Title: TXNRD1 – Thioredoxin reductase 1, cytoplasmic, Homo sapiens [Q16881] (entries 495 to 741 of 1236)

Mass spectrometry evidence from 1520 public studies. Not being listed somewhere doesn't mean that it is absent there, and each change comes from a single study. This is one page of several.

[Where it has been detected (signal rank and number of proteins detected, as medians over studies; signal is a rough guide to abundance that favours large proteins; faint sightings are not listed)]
- PLB-985 cells  no. 990 of 5900 (1 study)
- BT-474 cells  no. 980 of 5800 (4 studies, 910 to 1400)
- limbal epithelial stem cells  no. 820 of 4100 (1 study)
- paraganglioma  no. 760 of 3500 (1 study)
- TT cells  no. 1200 of 8100 (1 study)
- double-positive cells  no. 980 of 5800 (1 study)
- LS174T cells  no. 890 of 4700 (2 studies, 800 to 990)
- glomerulus  no. 560 of 1800 (4 studies, 470 to 1800)
- prostate tumor xenograft  no. 500 of 1500 (1 study)
- blood platelets  no. 740 of 3200 (3 studies, 510 to 960)
- KG-1a cells  no. 1000 of 6000 (1 study)
- olfactory bulb  no. 720 of 3000 (2 studies, 620 to 810)
- brainstem organoids  no. 720 of 3000 (1 study)
- NB1 cells  no. 1200 of 8300 (2 studies, 960 to 1400)
- tonsil  no. 790 of 3600 (2 studies, 680 to 900)
- embryonic stem cells  no. 1100 of 7100 (6 studies, 850 to 1600)
- UT-7 cells  no. 1000 of 5900 (1 study)
- SW620 cells  no. 1100 of 6700 (4 studies, 720 to 1400)
- T-REx-293 cells  no. 1100 of 7100 (2 studies, 640 to 1600)
- iPSC-derived neuronal cells  no. 1200 of 7600 (1 study)
- H292 cells  no. 550 of 1700 (1 study)
- CD4+ CAR-T cells  no. 970 of 5100 (1 study)
- BeWo b30 cells  no. 860 of 4000 (1 study)
- pancreatic tumor  no. 970 of 5100 (4 studies, 940 to 1200)
- BT40 cells  no. 920 of 4600 (1 study)
- myospheres  no. 680 of 2500 (1 study)
- THP-1 cells  no. 910 of 4400 (20 studies, middle half 740 to 1000)
- Flp-In 293 cells  no. 1200 of 7700 (1 study)
- umbilical cord blood  no. 640 of 2200 (1 study)
- cortical neurons  no. 640 of 2200 (1 study)
- CD4+ T cells  no. 980 of 5200 (4 studies, 820 to 4900)
- CA1 region of hippocampus  no. 1000 of 5300 (1 study)
- SK-MEL-239 cells  no. 940 of 4700 (1 study)
- pluripotent stem cells  no. 1000 of 5600 (1 study)
- AML cells  no. 1100 of 6000 (3 studies, 1000 to 2000)
- OCI-Ly1 cells  no. 1200 of 7900 (1 study)
- memory T cells  no. 1000 of 5500 (1 study)
- monocytes  no. 740 of 2900 (4 studies, 400 to 980)
- OMM2.5 cells  no. 800 of 3400 (1 study)
- iPSC-derived dopaminergic neurons  no. 1300 of 8800 (1 study)
- SW1710 cells  no. 700 of 2500 (1 study)
- Capan-2 cells  no. 680 of 2400 (3 studies, 260 to 690)
- Huh7 xenograft tumor (Homo sapiens with Mus musculus)  no. 920 of 4400 (1 study)
- T cells  no. 850 of 3700 (7 studies, 320 to 1400)
- bone marrow reticulocytes  no. 580 of 1700 (1 study)
- neutrophils  no. 770 of 3100 (4 studies, 380 to 920)
- glioblastoma tumor  no. 780 of 3100 (1 study)
- 293T cells  no. 1000 of 5400 (2 studies, 700 to 1400)
- activated CD4+ T cells  no. 820 of 3400 (1 study)
- bone marrow  no. 870 of 3800 (2 studies, 580 to 1200)
- SKM-1 cells  no. 1100 of 6000 (1 study)
- Calu-3 cells  no. 1200 of 7400 (2 studies, 400 to 2000)
- rectal cancer  no. 890 of 4000 (1 study)
- metastatic pancreatic ductal adenocarcinoma tumor  no. 1200 of 7000 (1 study)
- induced neurons  no. 1100 of 5900 (5 studies, 940 to 1300)
- RMG-1 cells  no. 720 of 2500 (1 study)
- prostate  no. 720 of 2500 (3 studies, 440 to 860)
- THP-1 cells (Homo sapiens with Mycobacterium marinum)  no. 790 of 3100 (1 study)
- low-density neutrophils  no. 810 of 3200 (1 study)
- 2102Ep cells  no. 810 of 3200 (1 study)
- patient-derived tumoroids  no. 1200 of 6600 (1 study)
- HL-60 cells  no. 980 of 4600 (6 studies, 560 to 1600)
- HEL92.1.7 cells  no. 1100 of 5800 (1 study)
- naive T cells  no. 1100 of 5400 (1 study)
- SK-OV-3 cells  no. 960 of 4400 (4 studies, 280 to 1300)
- cardiac microtissue  no. 830 of 3300 (1 study)
- hippocampal graft (Homo sapiens with Mus musculus)  no. 1300 of 7600 (1 study)
- SK-N-BE(2) cells  no. 1200 of 6600 (2 studies, 910 to 1400)
- HepG2 cells  no. 1100 of 5800 (21 studies, middle half 940 to 1600)
- platelets  no. 870 of 3500 (5 studies, 750 to 1800)
- iPSC-derived cardiomyocyte differentiation culture  no. 980 of 4400 (1 study)
- iPS cells  no. 860 of 3400 (5 studies, 730 to 1500)
- neurons  no. 1100 of 5800 (1 study)
- embryo  no. 510 of 1200 (1 study)
- patient-derived glioblastoma cells  no. 950 of 4100 (1 study)
- colon cancer cells  no. 1200 of 6100 (1 study)
- colon submucosa/wall  no. 820 of 3000 (1 study)
- vertebra  no. 1100 of 5700 (1 study)
- Burkitt lymphoma tumor  no. 1000 of 4900 (1 study)
- proximal tubular epithelial cells  no. 1200 of 6400 (1 study)
- HFF cells infected with parasites (Toxoplasma gondii with Homo sapiens)  no. 960 of 4000 (1 study)
- 293T cells (Homo sapiens with Severe acute respiratory syndrome coronavirus 2)  no. 1300 of 7600 (1 study)
- left ventricle  no. 1100 of 5000 (5 studies, 650 to 2200)
- EOL-1 cells  no. 1200 of 5900 (1 study)
- MCF10A cells  no. 1000 of 4500 (10 studies, middle half 730 to 1600)
- gastric tumor tissue  no. 580 of 1500 (1 study)
- hippocampus  no. 980 of 4200 (3 studies, 820 to 1300)
- CCRF-CEM cells  no. 920 of 3600 (1 study)
- tumor-associated macrophages  no. 1000 of 4700 (2 studies, 110 to 2000)
- AMO-1 cells  no. 960 of 3900 (2 studies, 950 to 960)
- RPMI 8226 cells  no. 860 of 3200 (2 studies, 820 to 910)
- right ventricle myocardium  no. 780 of 2600 (1 study)
- tear fluid  no. 790 of 2700 (6 studies, 330 to 960)
- HEK293 cells  no. 1200 of 5700 (50 studies, middle half 830 to 1600)
- ChiPS4 cells  no. 950 of 3900 (1 study)
- LP-1 cells  no. 1400 of 8100 (1 study)
- lymph node perfusate  no. 590 of 1500 (1 study)
- colorectal tumor  no. 980 of 4000 (5 studies, 890 to 2200)
- WPMY-1 cells  no. 850 of 3100 (1 study)
- left atrial appendage  no. 720 of 2200 (1 study)
- IGROV1 cells  no. 1100 of 5200 (1 study)
- tumor  no. 1200 of 6200 (1 study)
- HEK293T cells  no. 1100 of 5300 (46 studies, middle half 780 to 1500)
- CuFi-5 cells  no. 940 of 3700 (1 study)
- MOLM-13 cells  no. 1100 of 4800 (4 studies, 360 to 1400)
- left ventricle myocardium  no. 820 of 2700 (2 studies, 650 to 980)
- urothelial cells  no. 1400 of 7500 (1 study)
- synovial membrane  no. 1300 of 7000 (1 study)
- liver metastasis  no. 1300 of 7000 (1 study)
- NT2 cells  no. 1200 of 6100 (2 studies, 1200 to 1300)
- NLF cells  no. 940 of 3600 (1 study)
- iPSC-derived midbrain dopaminergic neurons  no. 1300 of 6800 (2 studies, 930 to 1700)
- lymphoblastoid cells  no. 950 of 3600 (2 studies, 890 to 1000)
- pluripotent stem cell-derived neurons  no. 1000 of 4100 (1 study)
- HD-MB03 cells  no. 1000 of 4300 (2 studies, 940 to 1100)
- soleus muscle  no. 1100 of 4700 (2 studies, 870 to 1300)
- placental villi  no. 900 of 3200 (1 study)
- SUP-T1 cells  no. 830 of 2700 (2 studies, 660 to 990)
- HEL cells  no. 1200 of 5500 (1 study)
- iPSC-derived cortical neurons  no. 1200 of 5500 (2 studies, 670 to 1700)
- OCI cells  no. 860 of 2900 (1 study)
- heart left ventricle  no. 1000 of 4300 (4 studies, 700 to 1400)
- keratinocytes  no. 1000 of 4100 (6 studies, 380 to 1900)
- MUTZ-3 cells  no. 1000 of 4200 (1 study)
- CD4+CCR6+ T cells  no. 1100 of 5000 (1 study)
- carotid atherosclerotic plaque  no. 890 of 3000 (2 studies, 540 to 1200)
- HMy2.C1R cells  no. 1400 of 7700 (1 study)
- lentoid bodies  no. 1500 of 8700 (1 study)
- femoral artery  no. 980 of 3600 (1 study)
- pancreatic islets  no. 1100 of 4700 (3 studies, 940 to 1600)
- urothelial cells (Homo sapiens with BK polyomavirus)  no. 1400 of 7500 (1 study)
- SCC13 cells  no. 1100 of 4400 (1 study)
- melanoma  no. 1400 of 7300 (3 studies, 1100 to 1700)
- placental villi (Homo sapiens with Zika virus)  no. 920 of 3200 (1 study)
- organotypic epidermis  no. 1300 of 6700 (1 study)
- brain  no. 1100 of 4900 (4 studies, 830 to 1600)
- induced regulatory T cells  no. 970 of 3500 (1 study)
- entorhinal cortex  no. 1100 of 4800 (1 study)
- T2 cells  no. 1100 of 4700 (1 study)
- CD8+ T cell clones  no. 880 of 2800 (1 study)
- MAST109 cells  no. 1500 of 8700 (1 study)
- SGBS preadipocytes  no. 850 of 2600 (1 study)
- colon mucosa  no. 1000 of 3700 (4 studies, 790 to 1300)
- iPSC-derived astrocytes  no. 1400 of 6800 (4 studies, 690 to 2400)
- embryoid bodies  no. 1400 of 7200 (1 study)
- pelvis  no. 1200 of 5400 (1 study)
- acute myeloid leukemia cells  no. 1100 of 4300 (1 study)
- MEG-01 cells  no. 1400 of 7300 (2 studies, 1200 to 1700)
- primary hepatocytes  no. 1200 of 4900 (3 studies, 920 to 1900)
- amniotic fluid cells  no. 880 of 2700 (1 study)
- gingival crevicular fluid  no. 500 of 880 (1 study)
- SK-N-BE(2)-C cells  no. 1200 of 4700 (1 study)
- mitral valve  no. 930 of 3000 (1 study)
- KG-1 cells  no. 1300 of 6000 (1 study)
- perirhinal cortex  no. 1200 of 4900 (1 study)
- SW1463 cells  no. 1600 of 8600 (1 study)
- colon  no. 1100 of 4300 (9 studies, middle half 910 to 1400)
- CD8+ T cells  no. 840 of 2400 (4 studies, 440 to 1000)
- SK-MEL-2 cells  no. 1400 of 6600 (1 study)
- SK-N-SH cells (Homo sapiens with West Nile virus)  no. 980 of 3200 (1 study)
- MKN cells  no. 820 of 2200 (1 study)
- HaCaT cells  no. 1300 of 5800 (5 studies, 800 to 2800)
- frontal cortex  no. 1000 of 3700 (5 studies, 640 to 1300)
- OCI-AML3 cells  no. 1200 of 5100 (2 studies, 1200 to 1300)
- SD-1 cells  no. 1300 of 5700 (1 study)
- visceral adipose tissue  no. 830 of 2300 (3 studies, 530 to 1000)
- PEO1 cells  no. 1400 of 6300 (1 study)
- metastatic tumor  no. 800 of 2100 (1 study)
- iPSC-derived cardiomyocytes  no. 1200 of 4600 (8 studies, middle half 800 to 1600)
- placenta  no. 700 of 1600 (3 studies, 680 to 820)
- HMC3 cells  no. 1600 of 8100 (2 studies, 740 to 2400)
- Mono-Mac-6 cells  no. 1400 of 6000 (1 study)
- esophagus  no. 1200 of 4600 (4 studies, 320 to 2100)
- right atrial appendage  no. 1100 of 3900 (1 study)
- KARPAS-45 cells  no. 1000 of 3400 (1 study)
- NALM-6 cells  no. 1600 of 8100 (1 study)
- prefrontal cortex  no. 1300 of 5100 (2 studies, 800 to 1800)
- MM6 cells  no. 1400 of 5900 (1 study)
- pancreatic ductal adenocarcinoma xenograft (Homo sapiens with Mus musculus)  no. 950 of 2800 (1 study)
- endometrium  no. 1100 of 4000 (1 study)
- cortical plate  no. 930 of 2600 (1 study)
- C3A cells  no. 1100 of 3400 (1 study)
- RD cells (Homo sapiens with Enterovirus A71)  no. 930 of 2600 (1 study)
- regulatory T cells  no. 1000 of 3100 (1 study)
- ocular surface  no. 730 of 1600 (1 study)
- peripheral blood mononuclear cells  no. 1400 of 5900 (5 studies, 470 to 2200)
- lymphoma cell lines  no. 1800 of 9100 (1 study)
- CD3+ T cells  no. 1000 of 3100 (1 study)
- CD8+ CAR-T cells  no. 1500 of 6400 (1 study)
- Caco-2 cells (Homo sapiens with Severe acute respiratory syndrome coronavirus 2)  no. 1300 of 5100 (4 studies, 610 to 2200)
- Mast97 cells  no. 1700 of 8700 (1 study)
- dentate gyrus  no. 1300 of 4900 (1 study)
- parietal cortex  no. 1100 of 3700 (1 study)
- cerebral cortex  no. 1400 of 5500 (5 studies, 720 to 1900)
- KM12 cells  no. 1400 of 5500 (2 studies, 660 to 2100)
- MO3.13 cells  no. 950 of 2600 (2 studies, 660 to 1200)
- iris  no. 990 of 2800 (1 study)
- dermal interstitial fluid  no. 680 of 1300 (1 study)
- THP-1 macrophages (Homo sapiens with Vaccinia virus)  no. 1600 of 7200 (1 study)
- HPDE cells  no. 950 of 2500 (1 study)
- kidney tubulointerstitium  no. 1600 of 6800 (1 study)
- stem cell-derived islets  no. 1300 of 4700 (1 study)
- naive B cells  no. 1100 of 3300 (2 studies, 920 to 1300)
- pheochromocytoma cells  no. 1100 of 3600 (1 study)
- epidermal keratinocytes  no. 880 of 2100 (2 studies, 530 to 1200)
- QBI-293 cells  no. 1600 of 7000 (1 study)
- HEK293T cells (Homo sapiens with Severe acute respiratory syndrome coronavirus 2)  no. 1400 of 5200 (1 study)
- vertebra bone marrow  no. 1400 of 5400 (1 study)
- cerebellum  no. 1200 of 3700 (5 studies, 1000 to 1400)
- ventricular zone  no. 990 of 2600 (1 study)
- VL-17A cells  no. 1500 of 6100 (1 study)
- sperm  no. 1200 of 4000 (7 studies, 1100 to 2000)
- brainstem  no. 1200 of 4000 (1 study)
- myocardium  no. 1000 of 2800 (1 study)
- pancreas  no. 1300 of 4500 (5 studies, 1200 to 1500)
- white matter  no. 1100 of 3100 (4 studies, 800 to 1300)
- monocyte-derived dendritic cells  no. 910 of 2100 (1 study)
- SK-N-SH cells (Homo sapiens with Japanese encephalitis virus)  no. 1100 of 3200 (1 study)
- medulla oblongata  no. 1100 of 2900 (1 study)
- skeletal muscle  no. 900 of 2000 (14 studies, middle half 830 to 1100)
- kidney  no. 1100 of 3200 (7 studies, 370 to 1600)
- A2780 cells  no. 1600 of 6100 (4 studies, 750 to 2200)
- drain fluid  no. 770 of 1500 (1 study)
- kidney cortex  no. 1400 of 4600 (2 studies, 1200 to 1500)
- NBL-S cells  no. 1300 of 3900 (1 study)
- SK-N-BE(2) cells (Homo sapiens with Human alphaherpesvirus 3)  no. 1500 of 5600 (1 study)
- conventional CD4+ T cells  no. 1100 of 3000 (1 study)
- pelvis bone marrow  no. 1500 of 5500 (1 study)
- prostate cancer organoids  no. 1700 of 7100 (1 study)
- bile  no. 920 of 2000 (2 studies, 870 to 980)
- articular chondrocytes  no. 1700 of 7200 (1 study)
- occipital cortex  no. 1300 of 3800 (1 study)
- lung airway cells  no. 790 of 1500 (1 study)
- intervertebral disc  no. 760 of 1400 (1 study)
- temporal cortex  no. 1400 of 4800 (2 studies, 1300 to 1600)
- SK-N-SH cells  no. 1200 of 3300 (1 study)
- pancreatic stroma  no. 1500 of 5300 (1 study)
- aortic valve  no. 1300 of 3800 (1 study)
- thrombus  no. 870 of 1800 (2 studies, 410 to 1300)
- intermediate monocytes  no. 1300 of 4100 (1 study)
- liver  no. 1400 of 4700 (20 studies, middle half 1200 to 1800)
- cardiac organoids  no. 1500 of 5200 (2 studies)
- sonicate fluid  no. 910 of 1900 (2 studies, 640 to 1200)
- skeletal muscle fibers  no. 1000 of 2400 (5 studies, 560 to 2000)
- dorsolateral prefrontal cortex  no. 1100 of 2800 (1 study)
- amygdala  no. 890 of 1700 (1 study)
- KCNR cells  no. 2000 of 8700 (1 study)